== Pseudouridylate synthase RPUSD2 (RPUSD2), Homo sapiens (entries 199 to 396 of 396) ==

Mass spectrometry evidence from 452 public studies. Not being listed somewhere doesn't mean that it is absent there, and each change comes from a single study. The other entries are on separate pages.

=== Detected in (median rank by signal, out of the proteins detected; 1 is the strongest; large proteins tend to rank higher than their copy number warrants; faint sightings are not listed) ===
• colorectal adenoma	rank 3700 of 6300 (2 studies, 3400 to 4000)
• NT2-D1 cells	rank 3200 of 4800 (1 study)
• Hs 578T cells	rank 3500 of 5500 (1 study)
• HT-29 cells	rank 4300 of 8300 (4 studies, 2400 to 5400)
• naive T cells	rank 3400 of 5400 (1 study)
• HFFF2 cells	rank 3800 of 6700 (1 study)
• stem cell-derived cerebral organoids	rank 3500 of 5600 (1 study)
• A549-hACE2 cells	rank 3800 of 6700 (1 study)
• PNT1A cells	rank 3400 of 5300 (1 study)
• prostate cancer cells	rank 4600 of 9600 (1 study)
• colon organoids	rank 4100 of 7500 (1 study)
• osteoblasts	rank 4000 of 7100 (1 study)
• A2780 cells	rank 3700 of 6100 (4 studies, 1500 to 4300)
• NIH:OVCAR-3 cells	rank 3300 of 4900 (1 study)
• A549-hACE2 cells (Homo sapiens with Severe acute respiratory syndrome coronavirus 2)	rank 3900 of 6700 (1 study)
• HEK293 Flp-In cells	rank 4400 of 8400 (1 study)
• EBC-1 cells	rank 4000 of 7100 (1 study)
• LNCaP cells	rank 3800 of 6300 (3 studies, 3200 to 5700)
• SH-SY5Y cells	rank 4300 of 8000 (10 studies, middle half 3400 to 4500)
• tumor	rank 3800 of 6200 (1 study)
• SW1463 cells	rank 4500 of 8600 (1 study)
• NCI-H2030 cells	rank 3800 of 6200 (1 study)
• LP-1 cells	rank 4400 of 8100 (1 study)
• THP-1 macrophages (Homo sapiens with Vaccinia virus)	rank 4100 of 7200 (1 study)
• mesenchymal stem cells	rank 4100 of 7200 (2 studies, 3500 to 4700)
• neurons	rank 3700 of 5800 (1 study)
• MCF-7 cells	rank 4300 of 7800 (10 studies, middle half 4000 to 4700)
• double-positive cells	rank 3700 of 5800 (1 study)
• memory T cells	rank 3600 of 5500 (1 study)
• 22Rv1 cells	rank 3500 of 5200 (1 study)
• Huh7 cells	rank 4300 of 7700 (6 studies, 2700 to 6000)
• peripheral blood AML blasts	rank 3700 of 5500 (1 study)
• THP-1 macrophages	rank 3900 of 6300 (2 studies, 3800 to 4000)
• cardiac organoids	rank 4000 of 6600 (1 study)
• SW1990 cells	rank 4100 of 7000 (1 study)
• renal proximal tubular epithelial cells (Homo sapiens with BK polyomavirus)	rank 4000 of 6400 (1 study)
• SK-MEL-2 cells	rank 4000 of 6600 (1 study)
• OPM-2 cells	rank 4500 of 8100 (1 study)
• A549-ACE2 cells	rank 3700 of 5700 (3 studies, 3400 to 4100)
• BT-20 cells	rank 4500 of 8100 (1 study)
• cancer-associated fibroblasts	rank 4000 of 6400 (1 study)
• A549 cells (Homo sapiens with Simian adenovirus Y25 with Severe acute respiratory syndrome coronavirus 2)	rank 4000 of 6400 (1 study)
• H441 cells	rank 4300 of 7600 (1 study)
• KCNR cells	rank 4700 of 8700 (1 study)
• OE33 cells	rank 3700 of 5500 (1 study)
• colon cancer cells	rank 3900 of 6100 (1 study)
• Ishikawa cells	rank 4100 of 6800 (1 study)
• MelJuSo cells	rank 4100 of 6700 (1 study)
• HepG2 cells	rank 4400 of 7800 (12 studies, middle half 3600 to 4600)
• cervical squamous cell carcinoma cells	rank 4000 of 6300 (1 study)
• dermal fibroblasts	rank 4400 of 7500 (2 studies, 3200 to 5600)
• BT-549 cells	rank 4000 of 6100 (2 studies, 2800 to 5200)
• Flp-In 293 cells	rank 4500 of 7700 (1 study)
• renal proximal tubular epithelial cells	rank 4100 of 6400 (1 study)
• A549 cells (Homo sapiens with Human adenovirus C serotype 5)	rank 3800 of 5600 (1 study)
• HUVEC-CS cells	rank 4000 of 5900 (1 study)
• iPSC-derived cardiac cells	rank 4300 of 6800 (1 study)
• iPSC-derived neurons	rank 4200 of 6400 (2 studies, 2600 to 5700)
• BT-474 cells	rank 4100 of 6100 (3 studies, 3000 to 6100)
• transplanted colon organoids	rank 4300 of 6700 (1 study)
• MAST109 cells	rank 4900 of 8700 (1 study)
• VCaP cells	rank 4200 of 6300 (2 studies, 3500 to 4800)
• peripheral blood leukemia cells	rank 4000 of 5800 (1 study)
• Mast97 cells	rank 4900 of 8700 (1 study)
• placenta barrier model	rank 4500 of 7200 (1 study)
• MFM223 and MDA-MB-231 cells	rank 4400 of 6900 (1 study)
• medulloblastoma	rank 4700 of 7700 (2 studies, 4500 to 4900)
• cerebral organoids	rank 4700 of 7500 (3 studies, 2900 to 5200)
• TT cells	rank 4900 of 8100 (1 study)
• iPSC-derived endothelial cells	rank 4500 of 6700 (1 study)
• ovarian clear cell carcinoma cells	rank 4300 of 6100 (1 study)
• foreskin fibroblasts	rank 4600 of 7200 (1 study)
• medulloblastoma tumor	rank 5000 of 8300 (1 study)
• PEO1 cells	rank 4300 of 6300 (1 study)
• BJ-5ta cells	rank 4400 of 6400 (1 study)
• MCF10A cells	rank 4700 of 7400 (3 studies, 4200 to 5800)
• gastric cancer cell lines	rank 4700 of 7500 (1 study)
• kidney tubular epithelial cells	rank 5300 of 9200 (1 study)
• induced neurons	rank 4800 of 7600 (3 studies, 3900 to 5100)
• COR-L24 cells	rank 5200 of 8500 (1 study)
• urothelial cells (Homo sapiens with BK polyomavirus)	rank 4900 of 7500 (1 study)
• OVCAR-3 cells	rank 5200 of 8700 (2 studies, 4700 to 5800)
• jejunal enteroids	rank 4600 of 6700 (1 study)
• SaOS-2 cells	rank 4800 of 7000 (1 study)
• WM239A cells	rank 4900 of 7200 (1 study)
• urothelial cells	rank 5000 of 7500 (1 study)
• hTERT RPE-1 cells	rank 5200 of 7800 (2 studies, 4500 to 5800)
• HFFF-TERT fibroblasts (Homo sapiens with human cytomegalovirus)	rank 5000 of 7300 (1 study)
• ovarian tumor	rank 5400 of 8100 (2 studies, 4700 to 6000)
• lentoid bodies	rank 5700 of 8700 (1 study)
• colorectal tumor	rank 6100 of 10000 (1 study)
• HUVEC	rank 5400 of 7900 (2 studies, 4400 to 6500)
• iPSC-derived dopaminergic neurons	rank 5900 of 8800 (1 study)
• iPSC-derived macrophages	rank 6400 of 9100 (1 study)

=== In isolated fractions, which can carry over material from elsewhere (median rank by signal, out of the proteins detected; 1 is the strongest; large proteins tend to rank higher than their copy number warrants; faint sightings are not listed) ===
• K562 cells, NP-40-soluble fraction	rank 1500 of 5400 (1 study)
• LS1034 cells, culture medium	rank 1600 of 5700 (1 study)

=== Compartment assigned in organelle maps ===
• cytosol	U2OS cells, HEK293 cells, SGBS preadipocytes, A549 cells
• nucleosol	HCC827 cells, MCF7 cells, NCI-H322 cells
• nucleus	NCI-H1568 cells, NCI-H1975 cells, NCI-H2009 cells

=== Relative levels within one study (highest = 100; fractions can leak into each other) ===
• SUM149PT cells 100, HCC38 cells 81, BT-20 cells 80, CAL-51 cells 76, down to HCC1419 cells 45
• embryoid bodies 100, induced pluripotent stem cells 96, foreskin fibroblasts 55
• HEL92.1.7 cells 100, SET-2 cells 97, U-937 cells 93, RS4;11 cells 87, down to Kasumi-1 cells 28
• A375 cells 100, RPMI-7951 cells 83, G-361 cells 77, SH-4 cells 49, down to SK-MEL-1 cells 37
• MHH-CALL-2 cells 100, TANOUE cells 76, SEM cells 73, NALM-6 cells 72, down to COG-LL-394h cells 41
• KYSE-270 cells 100, SU.86.86 cells 91, TT cells 36, COR-L24 cells 35
• HCT116 cells 100, HEK293T cells 65, RPE1 cells 58, U2OS cells 52
• HuH-1 cells 100, PLC/PRF/5 cells 95, HepG2 cells 81, PH5CH hepatocytes 79, down to SNU-387 cells 21
• K562 cells 100, LPS141 cells 82, Jurkat cells 79, A431 cells 78, down to MCF7 cells 29
• PH5CM-LTb1 cells 100, PH5CH-LTm cells 90, HuH-1 cells 80, PLC/PRF/5 cells 76, down to SNU-387 cells 16
• fractions of neural stem cells: cytosol 100, whole 81, nucleus 30
• K562 cells 100, MOLM-16 cells 83, NOMO-1 cells 50

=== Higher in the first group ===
• NS1 G184R vs NS1 G184 virus (dsRNA-binding mutant, F103/M106 background), in human A549 cells: 1.5-fold (n=6)
• STM METTL3 inhibitor vs DMSO, in secreted proteins in conditioned medium of cultured human cells: 1.4-fold (n=4)
• invasive carcinoma vs FOXJ1-negative epithelium, in laser-microdissected epithelial cells from human fallopian tube lesions and high-grade serous carcinoma: 1.5-fold (n=6)
• hypoxia (1% O2, 1 week) vs normoxia (21% O2), in human HEK293 wild-type cells: 2.2-fold (n=3)
• iPSC 201B7 vs parental dermal fibroblasts, in human induced pluripotent stem cells 201B7 vs human dermal fibroblasts HDF1388 in culture: 2.6-fold (n=3)
• 5 uM brequinar (7 days) vs DMSO, in human PaTu-8902 pancreatic cancer cells: 1.4-fold (n=3)
• signet ring carcinoma cells vs non-cancerous epithelial cells, in laser-microdissected cells from formalin-fixed prostate tissue of a patient with signet ring cell carcinoma: 2.4-fold (n=3)
• miR-143 mimic vs scrambled control miRNA, in primary human retinal endothelial cells: 2-fold (n=4)
• etoposide-resistant WERI-ETOR vs parental WERI-RB1, in human WERI-RB1 retinoblastoma cells: 1.9-fold (n=5)

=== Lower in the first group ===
• BRAF-inhibitor-resistant A375R vs parental A375, both DMSO-treated, in BRAF-inhibitor-resistant human A375R melanoma cells selected with PLX4032 vs human A375 melanoma cells: 1.8-fold (n=4)
• dexamethasone (1 µM, 48 h) vs untreated, in human A549 lung adenocarcinoma cells: 2.5-fold (n=4)
• TGS1 knockdown vs control shRNA, in human acute myeloid leukaemia cells: 1.5-fold (n=3)
• 100 µM paraquat (24 h) vs untreated, in primary human brain microvascular endothelial cells expanded in culture: 2.9-fold (n=3)
• differentiated cells vs stem cells, in differentiated epithelial cells of human colon organoids grown in vitro vs stem cells of human colon organoids grown in vitro: 1.7-fold (n=3)
• cortical organoids (IDMA medium) vs undifferentiated iPSCs, in 10-week cortical organoids differentiated from human induced pluripotent stem cells vs human induced pluripotent stem cells (UCLiOO017-A-1 line): 11-fold (n=3)
• embryoid body differentiation vs undifferentiated stem cells, in embryoid bodies differentiated from human HS980 embryonic stem cells vs human HS980 embryonic stem cells: 1.4-fold (n=3)
• YRDC knockdown vs control knockdown, both in high threonine medium, in human GSC456 glioblastoma stem cells: 1.4-fold (n=4)
• gefitinib-resistant HCC827/GR vs parental HCC827, in human HCC827 lung adenocarcinoma cells: 1.8-fold (n=3)
• chronic heat stress 39 °C for 4 days vs 37 °C, wild type, in human HEK293T cells: 1.7-fold (n=3)
• cPDS vs untreated, in human HEK293T cells: 1.6-fold (n=5)
• narciclasine (24 h) vs DMSO, in human HMC3 microglial cells: 1.9-fold (n=3)
• Torin2 (24 h) vs DMSO, in human HMC3 microglial cells: 2.6-fold (n=3)
• Zika virus infection vs mock, in empty-vector control cells, in human Huh7.5 hepatoma cells transduced with lentivirus: 2.1-fold (n=4)
• dengue virus 2 infection vs mock, in empty-vector control cells, in human Huh7.5 hepatoma cells transduced with lentivirus: 2.4-fold (n=5)
• day 7 vs day 0 of differentiation, in human imBMEP-A immortalized bone marrow erythroid progenitor cells: 2.1-fold (n=8)
• PHLDA1 silencing vs control shRNA, in human IMR-32 neuroblastoma cells stably transduced with shRNA lentivirus: 2.1-fold (n=5)
• induced hepatocytes vs iPSCs, both control, in induced hepatocytes differentiated from human iPSCs in culture vs human induced pluripotent stem cells: 2.5-fold (n=5)
• Ngn2-induced neurons (18 days) vs hiPSCs, in human hiPSC-derived Ngn2-induced neurons vs human hiPSCs: 3.7-fold (n=2)
• day 1 vs day 0 of neuronal differentiation, in H9 human embryonic stem cells differentiating into induced neurons by NGN2 induction: 1.8-fold (n=2)
• day 2 vs day 0 of neuronal differentiation, in H9 human embryonic stem cells differentiating into induced neurons by NGN2 induction: 2.2-fold (n=2)
• day 4 vs day 0 of neuronal differentiation, in H9 human embryonic stem cells differentiating into induced neurons by NGN2 induction: 2.5-fold (n=2)
• day 6 vs day 0 of neuronal differentiation, in H9 human embryonic stem cells differentiating into induced neurons by NGN2 induction: 2.6-fold (n=2); this study has 4 more such comparisons
• day 7 of neuronal induction vs undifferentiated iPSCs, in human iPSC-derived cells carrying doxycycline-inducible NGN2, cultured feeder-free: 1.9-fold (n=3)
• day 14 of neuronal induction vs undifferentiated iPSCs, in human iPSC-derived cells carrying doxycycline-inducible NGN2, cultured feeder-free: 2-fold (n=3)
• day 60 vs day 5 of maturation, wild type, in human iPSC-derived cardiomyocytes: 22-fold (n=3)
• day 60 vs day 5 of maturation, cTnC D65A mutant, in human iPSC-derived cardiomyocytes: 3.9-fold (n=3)
• day 17 of differentiation vs day 0, in human induced pluripotent stem cells differentiated into keratinocytes in culture: 1.9-fold (n=5)
• day 3 of neuronal differentiation vs undifferentiated iPSCs, in human KOLF2.1J iPSCs differentiated into neurons in culture: 2.1-fold (n=5)
• day 7 of neuronal differentiation vs undifferentiated iPSCs, in human KOLF2.1J iPSCs differentiated into neurons in culture: 4.3-fold (n=5)
• day 10 of neuronal differentiation vs undifferentiated iPSCs, in human KOLF2.1J iPSCs differentiated into neurons in culture: 3.3-fold (n=5)
• day 14 of neuronal differentiation vs undifferentiated iPSCs, in human KOLF2.1J iPSCs differentiated into neurons in culture: 3.9-fold (n=5)
• day 21 of neuronal differentiation vs undifferentiated iPSCs, in human KOLF2.1J iPSCs differentiated into neurons in culture: 5.4-fold (n=5)
• day 3 vs day 0 of doxycycline-induced NGN3 differentiation, in human NGN3-inducible iPSC-derived neurons (NGN3m line) differentiated in culture: 2-fold (n=3)
• day 5 vs day 0 of doxycycline-induced NGN3 differentiation, in human NGN3-inducible iPSC-derived neurons (NGN3m line) differentiated in culture: 3.7-fold (n=3)
• day 5 vs day 3 of doxycycline-induced NGN3 differentiation, in human NGN3-inducible iPSC-derived neurons (NGN3m line) differentiated in culture: 1.8-fold (n=3)
• day 9 of differentiation vs day 0 iPSCs, in human Ff-I01 iPSCs differentiated into hepatocyte-like cells in 2D culture: 1.5-fold (n=3)
• day 11 of differentiation vs day 0 iPSCs, in human Ff-I01 iPSCs differentiated into hepatocyte-like cells in 2D culture: 1.8-fold (n=3)
• day 13 of differentiation vs day 0 iPSCs, in human Ff-I01 iPSCs differentiated into hepatocyte-like cells in 2D culture: 2.3-fold (n=3)
• day 17 of differentiation vs day 0 iPSCs, in human Ff-I01 iPSCs differentiated into hepatocyte-like cells in 2D culture: 5.2-fold (n=2)
• day 21 of differentiation vs day 0 iPSCs, in human Ff-I01 iPSCs differentiated into hepatocyte-like cells in 2D culture: 2.9-fold (n=3)
• lymphocyte-rich hepatocellular carcinoma vs adjacent normal tissue, in formalin-fixed paraffin-embedded liver tissue from patients with hepatocellular carcinoma: 13-fold (n=13)
• 10 nM R1881 vs ethanol vehicle, in human LNCaP cells grown in charcoal-stripped serum medium: 1.7-fold (n=3)
• day 15 of differentiation vs day 0, wild type, in human LUHMES cells differentiated towards neurons in culture: 1.6-fold (n=3)
• palbociclib (7 days) vs DMSO, in serum-containing medium, in human MDA-MB-231 breast cancer cells: 2-fold (n=2)
• palbociclib (7 days) vs DMSO, serum-free medium for the last 24 h, in human MDA-MB-231 breast cancer cells: 1.6-fold (n=3)
• day 59 duct-like organoids vs day 13 pancreatic progenitors, in pancreatic cells differentiated in vitro from human embryonic stem cell line HUES8: 1.3-fold (n=3)
• 5 uM brequinar (24 h) vs DMSO, in human PaTu-8988T pancreatic cancer cells: 1.3-fold (n=3)
• day 3 vs day 0 of neuronal induction, 2D culture, in human ReNcell neural stem cells differentiated into neurons: 1.5-fold (n=2)
• day 8 vs day 0 of neuronal induction, 2D culture, in human ReNcell neural stem cells differentiated into neurons: 1.9-fold (n=2)
• day 18 vs day 0 of neuronal induction, 2D culture, in human ReNcell neural stem cells differentiated into neurons: 1.8-fold (n=2)
• day 18 vs day 0 of neuronal induction, 3D culture, in human ReNcell neural stem cells differentiated into neurons: 3.9-fold (n=2)
• palbociclib 6 days vs 2 days, in human RPE1 cells arrested in G1 with palbociclib: 1.4-fold (n=3)
• retinoic acid in 3% FBS for 6 days vs undifferentiated, in human SH-SY5Y neuroblastoma cells: 2.2-fold (n=3)
• Semliki Forest virus infection vs mock, in human THP-1 cells: 1.8-fold (n=4)
• PMA-differentiated M0 macrophages vs undifferentiated THP-1 monocytes, in PMA-differentiated human THP-1 macrophages vs human THP-1 cells: 1.6-fold (n=3)
• 2% DMSO vs N2B27 medium without DMSO, in human naive pluripotent stem cells differentiated in 2D culture toward trophectoderm: 1.5-fold

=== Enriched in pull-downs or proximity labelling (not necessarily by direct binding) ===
• K57A-Rlig1 pull-down vs bead control, unstressed cells, in pull-downs with recombinant K57A-Rlig1 from lysates of human HEK293 Rlig1-knockout cells vs pull-downs with beads alone from lysates of human HEK293 Rlig1-knockout cells: 8.3-fold (n=3)
• CPOX-HA pull-down vs mock, in anti-HA pull-downs from human HEK293 cells: quantified only in CPOX-HA (n=4)
• C/EBPα p42-BirA vs BirA alone, in neutravidin pull-downs of biotinylated proteins from human NB4 cells expressing BirA ligase: 3.1-fold (n=8)
• C/EBPα p30-BirA vs BirA alone, in neutravidin pull-downs of biotinylated proteins from human NB4 cells expressing BirA ligase: 2.7-fold (n=4)
• TurboID-TRIM52 pull-down vs TurboID-EGFP pull-down, both with epoxomicin, in streptavidin pull-downs of biotinylated proteins from human RKO cells expressing TurboID-TRIM52 vs streptavidin pull-downs of biotinylated proteins from human RKO cells expressing TurboID-EGFP: 3-fold (n=3)

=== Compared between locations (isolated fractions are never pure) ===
• cancer-associated fibroblasts vs cancer cell lines, in Homo sapiens: 1.7-fold lower (n=3)
• fibroblasts vs iPSCs, in Homo sapiens: 1.7-fold lower (n=3)
• foreskin fibroblasts vs H9 embryonic stem cells, in Homo sapiens: 1.5-fold lower (n=3)
• foreskin fibroblasts vs HS980 embryonic stem cells, in Homo sapiens: 1.6-fold lower (n=3)
• microsomes vs cell lysate, in human HEK293T cells expressing cleavable epitope-tagged REEP5: 1.4-fold lower (n=3)
• microsomes vs cell lysate, in human HEK293T cells expressing cleavable epitope-tagged SEC61b: 1.6-fold lower (n=3)
• HLE cells vs PH5CH hepatocytes, in Homo sapiens: 2-fold lower (n=3)
• HUVECs vs iPSCs, in Homo sapiens: 2-fold lower (n=3)
• nucleus vs whole cell input, in human neural stem cells: 2.7-fold lower (n=4)
• nucleus vs cytosol, in human neural stem cells: 3.3-fold lower (n=4)

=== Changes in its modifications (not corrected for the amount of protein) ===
• S68 phosphorylation (Q8IZ73): hypoxia and glucose deprivation vs normoxia and glucose-replete, in human 5637 bladder cancer cells: 2.1-fold lower (n=3)
• S68 phosphorylation (Q8IZ73): cisplatin for 24 h vs untreated, V5 control cells, in human OVCAR5 ovarian cancer cells: 2.5-fold lower (n=4)
• S68 phosphorylation (Q8IZ73): cisplatin for 24 h vs untreated, V5-CT45 cells, in human OVCAR5 ovarian cancer cells: 4.9-fold lower (n=4)
• S68 phosphorylation (Q8IZ73): DYRK1A(WT)-SFB overexpression vs parental, in human RPE-1 retinal pigment epithelial cells: 1.5-fold lower (n=4)
• S68 phosphorylation (Q8IZ73): kinase-dead DYRK1A(K188R)-SFB vs wild-type DYRK1A-SFB overexpression, in human RPE-1 retinal pigment epithelial cells: 1.4-fold higher (n=4)
• S68 phosphorylation (Q8IZ73): differentiated adipocytes (solvent) vs preadipocytes, in differentiated human SGBS adipocytes at day 12 vs human SGBS preadipocytes: 2.7-fold lower (n=4)